Title: Importin subunit alpha-1 (Kpna2) in Mus musculus (entries 1 to 210 of 421)

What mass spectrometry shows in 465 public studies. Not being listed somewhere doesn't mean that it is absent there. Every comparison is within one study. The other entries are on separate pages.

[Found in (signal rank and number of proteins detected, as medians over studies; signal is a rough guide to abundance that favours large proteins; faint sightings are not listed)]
* late 2-cell embryo; no. 150 of 5200 (2 studies, 140 to 160)
* gastruloids; no. 150 of 5000 (1 study)
* late 1-cell embryo; no. 160 of 5200 (2 studies, 140 to 170)
* embryo; no. 200 of 5400 (2 studies, 190 to 210)
* morula; no. 150 of 2400 (4 studies, 110 to 1600)
* MII oocytes; no. 190 of 3800 (4 studies, 150 to 240)
* spermatocytes; no. 270 of 7000 (1 study)
* 8-cell embryo; no. 140 of 1900 (4 studies, 120 to 150)
* full-grown oocytes; no. 190 of 3200 (2 studies, 180 to 200)
* Ba/F3 cells; no. 240 of 4900 (3 studies, 200 to 870)
* embryonic stem cells; no. 250 of 4900 (26 studies, middle half 180 to 320)
* retinal progenitor cells; no. 240 of 4700 (1 study)
* 4-cell embryo; no. 150 of 1700 (4 studies, 130 to 160)
* mini-oocytes; no. 290 of 6000 (1 study)
* muscle satellite cells; no. 190 of 2700 (1 study)
* CGR8 cells; no. 290 of 6000 (1 study)
* 1-cell embryo; no. 180 of 2000 (2 studies, 160 to 190)
* Pfa1 cells; no. 260 of 4100 (1 study)
* head; no. 310 of 5800 (1 study)
* spermatogonia; no. 320 of 5900 (2 studies, 320 to 330)
* CT26 cells; no. 200 of 2100 (1 study)
* round spermatids; no. 340 of 6100 (2 studies, 320 to 370)
* blastocyst; no. 290 of 4200 (5 studies, 210 to 2400)
* anterior presomitic mesoderm; no. 400 of 7500 (1 study)
* somites; no. 400 of 7500 (1 study)
* metaphase II oocytes; no. 190 of 1600 (1 study)
* 2-cell embryo; no. 200 of 1800 (2 studies, 200 to 210)
* Neuro-2a cells; no. 350 of 5200 (4 studies, 68 to 450)
* pluripotent stem cells; no. 440 of 7000 (1 study)
* cytotoxic T cells; no. 430 of 6600 (5 studies, 340 to 720)
* Pfa1 embryonic fibroblasts; no. 240 of 1900 (1 study)
* neural stem cells; no. 370 of 4000 (3 studies, 270 to 1400)
* posterior presomitic mesoderm; no. 510 of 7400 (1 study)
* blood progenitor cells; no. 540 of 8300 (1 study)
* oocytes; no. 270 of 2000 (8 studies, middle half 220 to 300)
* J774A.1 cells; no. 460 of 5900 (1 study)
* mammary tumor cells; no. 320 of 2700 (1 study)
* CLU177 cells; no. 400 of 4100 (1 study)
* kidney medullary cells; no. 440 of 4200 (1 study)
* B16-F10 cells; no. 580 of 7400 (1 study)
* MutuDC cells; no. 580 of 6400 (1 study)
* KPK cells; no. 440 of 3700 (1 study)
* muscle stem cells; no. 610 of 6900 (1 study)
* lung tumor-derived cells; no. 350 of 1800 (1 study)
* NCU10K cells; no. 490 of 3600 (1 study)
* ML-1 cells; no. 680 of 7000 (1 study)
* neocortex; no. 590 of 5100 (1 study)
* C2C12 cells; no. 650 of 6100 (2 studies, 530 to 760)
* T-cell blasts; no. 540 of 4100 (1 study)
* CD8+ T cells; no. 700 of 6500 (14 studies, middle half 530 to 1500)
* Hoxb8 progenitor cells; no. 600 of 4800 (1 study)
* MPC3 cells; no. 450 of 2500 (1 study)
* NIH-3T3 cells; no. 600 of 4300 (9 studies, middle half 410 to 660)
* LM3 cells; no. 700 of 5800 (1 study)
* AML12 cells; no. 600 of 4100 (3 studies, 410 to 1500)
* Th2 cells; no. 810 of 7200 (2 studies, 740 to 870)
* embryonic fibroblasts; no. 680 of 5000 (25 studies, middle half 340 to 1100)
* mIMCD-3 cells; no. 690 of 5100 (2 studies, 650 to 720)
* lung adenocarcinoma cells; no. 740 of 5500 (1 study)
* renal proximal tubule cells; no. 450 of 2000 (1 study)
* testis; no. 760 of 5500 (8 studies, middle half 690 to 1000)
* neural progenitor cells; no. 710 of 4600 (2 studies, 530 to 890)
* RAW264.7 cells (Mus musculus with Streptococcus suis); no. 560 of 2800 (1 study)
* oocytes and preimplantation embryos; no. 550 of 2600 (1 study)
* primary myoblasts; no. 780 of 5000 (2 studies, 640 to 930)
* pancreatic cancer organoids; no. 790 of 5100 (1 study)
* small cell lung cancer cells; no. 870 of 5700 (1 study)
* activated CD4+ T cells; no. 790 of 4600 (2 studies, 760 to 820)
* immortalized macrophages; no. 690 of 3400 (2 studies, 540 to 850)
* preCFU-E bone marrow progenitors; no. 790 of 4400 (1 study)
* tenocytes; no. 960 of 6200 (1 study)
* bEnd.3 cells; no. 890 of 5300 (2 studies, 720 to 1100)
* spinal cord neural stem cells; no. 890 of 5400 (1 study)
* fibroblasts; no. 990 of 6400 (2 studies, 410 to 1600)
* iKras PDAC cells; no. 890 of 5100 (1 study)
* Hepa 1-6 cells; no. 980 of 6100 (2 studies, 610 to 1400)
* intestinal organoids; no. 850 of 4600 (3 studies, 820 to 1000)
* MEF cells; no. 900 of 5100 (1 study)
* BV-2 cells; no. 990 of 6100 (4 studies, 460 to 2100)
* germinal vesicle oocytes; no. 790 of 3800 (2 studies, 220 to 1400)
* fetal liver HSPCs; no. 810 of 3800 (1 study)
* RIL-175 cells; no. 580 of 1900 (1 study)
* TtT/GF cells; no. 600 of 2000 (1 study)
* neuroblastoma tumor; no. 1200 of 8200 (2 studies, 810 to 1600)
* IMG microglial cells; no. 1200 of 7700 (2 studies, 1100 to 1300)
* E0771 cells; no. 1100 of 6000 (1 study)
* KP-1 cells; no. 880 of 3600 (1 study)
* MH22a cells; no. 1200 of 6300 (1 study)
* T cells; no. 1200 of 6800 (2 studies, 1000 to 1400)
* cardiac outflow tract; no. 1200 of 6200 (1 study)
* hepatoma cells; no. 1400 of 8600 (1 study)
* C2C12 myoblasts; no. 620 of 1700 (1 study)
* AML cells; no. 1200 of 5600 (1 study)
* cortical projection neurons; no. 610 of 1400 (1 study)
* embryonic cerebral cortex; no. 1300 of 6200 (2 studies, 1000 to 1500)
* leukemia stem cells; no. 1300 of 6100 (2 studies, 900 to 1600)
* lineage-negative bone marrow cells; no. 1000 of 4000 (1 study)
* 3T3-L1 adipocytes; no. 890 of 3000 (1 study)
* activated splenocytes; no. 1200 of 5000 (1 study)
* tail tendon; no. 800 of 2300 (1 study)
* bone marrow; no. 1300 of 6200 (3 studies, 620 to 1800)
* neural retina; no. 1400 of 6200 (2 studies, 1300 to 1400)
* activated B cells; no. 1500 of 7800 (2 studies, 720 to 2300)
* BMA3.1A7 cells; no. 1300 of 5500 (1 study)
* granulosa cells; no. 990 of 3200 (1 study)
* pancreatic cancer cells; no. 1500 of 7100 (1 study)
* bone marrow pro/pre-B cells; no. 1200 of 4200 (1 study)
* immortalized bone marrow-derived macrophages; no. 1300 of 4800 (4 studies, 710 to 1800)
* induced regulatory T cells; no. 1100 of 3800 (1 study)
* bone marrow-derived macrophages; no. 1500 of 6100 (7 studies, 1100 to 4300)
* pre-B cells; no. 1000 of 3000 (2 studies, 230 to 1800)
* B16 cells; no. 1400 of 5600 (1 study)
* lung tumor; no. 1300 of 5000 (2 studies, 970 to 1700)
* thymus; no. 1700 of 7800 (3 studies, 1400 to 2300)
* MIN6 cells; no. 1800 of 8300 (1 study)
* LLC cells; no. 1400 of 5500 (1 study)
* embryo head; no. 1700 of 7400 (1 study)
* NSC-34 cells; no. 1600 of 6300 (1 study)
* cancer-associated fibroblasts; no. 1500 of 5500 (1 study)
* pericytes; no. 1400 of 5000 (1 study)
* mast cells; no. 1700 of 6600 (1 study)
* intestinal epithelial cells; no. 1800 of 7300 (1 study)
* retina; no. 1200 of 3100 (15 studies, middle half 960 to 1400)
* colon epithelium (Mus musculus with Citrobacter rodentium); no. 1700 of 6300 (1 study)
* jejunum; no. 1800 of 6700 (2 studies, 1700 to 1900)
* activated T cells; no. 1000 of 2300 (1 study)
* bone marrow monocytes; no. 1400 of 4100 (1 study)
* LSK hematopoietic stem and progenitor cells; no. 860 of 1500 (1 study)
* CD4+ T cells; no. 1900 of 7100 (7 studies, 700 to 4100)
* hematopoietic progenitor cells; no. 1800 of 6600 (1 study)
* γδT17 cells; no. 1700 of 6100 (1 study)
* Hoxb8-FL cells; no. 1200 of 2600 (1 study)
* C2C12 myotubes; no. 1700 of 5400 (2 studies, 1400 to 1900)
* calvarial osteoblasts; no. 1600 of 4800 (1 study)
* right ventricle; no. 1600 of 4900 (1 study)
* lymph node fibroblastic reticular cells; no. 1200 of 2800 (1 study)
* cecum; no. 1500 of 4200 (1 study)
* N9 microglia; no. 1900 of 6300 (1 study)
* colon absorptive progenitor cells; no. 980 of 1600 (1 study)
* Y1 cells; no. 1400 of 3400 (1 study)
* primary hepatocytes; no. 1700 of 4900 (2 studies, 1100 to 2400)
* RAW264.7 cells; no. 1800 of 5100 (4 studies, 540 to 2300)
* colon crypt stem cells; no. 1100 of 1600 (1 study)
* femur; no. 2100 of 6200 (1 study)
* lymph node T cells; no. 2300 of 7000 (1 study)
* GT1-7 cells; no. 1700 of 3700 (1 study)
* pancreatic islets; no. 2500 of 8400 (3 studies, 2400 to 3000)
* Paneth cells; no. 1900 of 4600 (1 study)
* colon (Mus musculus with Citrobacter rodentium); no. 1900 of 4700 (1 study)
* forearm bone; no. 2200 of 6400 (1 study)
* bone marrow inflammatory monocytes; no. 2300 of 6700 (1 study)
* cortical cultures; no. 1400 of 2700 (2 studies, 650 to 2200)
* proximal colon; no. 2200 of 5900 (1 study)
* colon epithelial cells; no. 1900 of 4700 (5 studies, 220 to 2600)
* pelvis; no. 2200 of 6100 (1 study)
* colon; no. 2100 of 5700 (6 studies, 1400 to 2800)
* spleen; no. 2500 of 7800 (8 studies, middle half 2200 to 3100)
* distal colon; no. 2200 of 6000 (1 study)
* ovary; no. 2600 of 7900 (1 study)
* preMegE bone marrow progenitors; no. 1900 of 4200 (1 study)
* gastric epithelial cells; no. 1900 of 4400 (1 study)
* cortical neurons; no. 2300 of 6000 (5 studies, 640 to 4000)
* pulmonary artery smooth muscle cells; no. 1400 of 2200 (1 study)
* brain endothelial cells; no. 2200 of 5500 (1 study)
* small intestine epithelium; no. 1900 of 4200 (2 studies)
* Paneth cells (Mus musculus with Salmonella enterica); no. 2000 of 4600 (1 study)
* ileum; no. 2400 of 6100 (1 study)
* macrophages; no. 2300 of 5500 (2 studies, 1900 to 2600)
* Th17 cells; no. 2100 of 4600 (2 studies, 1400 to 2800)
* paw skin; no. 2700 of 6900 (2 studies, 2400 to 2900)
* intestinal crypts; no. 2000 of 3800 (2 studies, 1700 to 2200)
* natural killer cells; no. 2200 of 4600 (2 studies, 1800 to 2600)
* Hoxb8-derived macrophages; no. 2300 of 5100 (2 studies, 2100 to 2600)
* intestine; no. 2900 of 7600 (3 studies, 1700 to 3100)
* left ventricle; no. 2400 of 5100 (2 studies, 1500 to 3200)
* skin fibroblasts; no. 2500 of 5400 (1 study)
* hepatocytes; no. 2800 of 6600 (3 studies, 2600 to 3500)
* pancreas; no. 2900 of 7400 (2 studies, 1600 to 4300)
* stomach; no. 3100 of 8000 (2 studies, 2000 to 4200)
* heart left ventricle; no. 2500 of 5100 (1 study)
* lung fibroblasts; no. 3000 of 7100 (1 study)
* osteoclasts; no. 2100 of 3400 (1 study)
* cortical thymic epithelial cells; no. 2000 of 2900 (1 study)
* lens; no. 2000 of 3100 (2 studies)
* spinal cord stem cell cultures; no. 2600 of 4900 (1 study)
* cortical neurons (Mus musculus with West Nile virus); no. 2600 of 4800 (1 study)
* bone marrow-derived dendritic cells; no. 2100 of 3200 (1 study)
* heart; no. 2600 of 4900 (7 studies, 410 to 4100)
* hippocampal neurons; no. 3400 of 8000 (1 study)
* cortical astrocytes; no. 3200 of 6500 (1 study)
* B cells; no. 3400 of 7200 (2 studies, 2400 to 4300)
* peritoneal macrophages; no. 3400 of 6800 (1 study)
* forebrain excitatory neurons; no. 2800 of 4700 (1 study)
* back skin; no. 2500 of 3600 (1 study)
* liver sinusoidal endothelial cells; no. 3300 of 6500 (1 study)
* calvaria; no. 2900 of 4600 (1 study)
* cortical cultures (Mus musculus with Human alphaherpesvirus 1); no. 2800 of 4100 (1 study)
* gonadal white adipocytes; no. 3800 of 7600 (1 study)
* microglia; no. 3500 of 6400 (4 studies, 1300 to 4500)
* liver; no. 3400 of 5700 (43 studies, middle half 2600 to 3800)
* cultured microglia; no. 3800 of 7000 (1 study)
* lung; no. 3900 of 7300 (8 studies, middle half 3500 to 4200)
* small intestine; no. 3800 of 6900 (1 study)
* preosteoclasts; no. 3500 of 5600 (1 study)
* sciatic nerve; no. 4000 of 7000 (3 studies, 3300 to 4600)
* dorsal root ganglion; no. 4600 of 8800 (2 studies, 4300 to 4800)
* splenic red pulp macrophages; no. 4000 of 6400 (1 study)
* spinal cord macrophages; no. 4700 of 8400 (1 study)
* kidney; no. 4400 of 6800 (5 studies, 1600 to 5300)
* forebrain; no. 4800 of 7600 (1 study)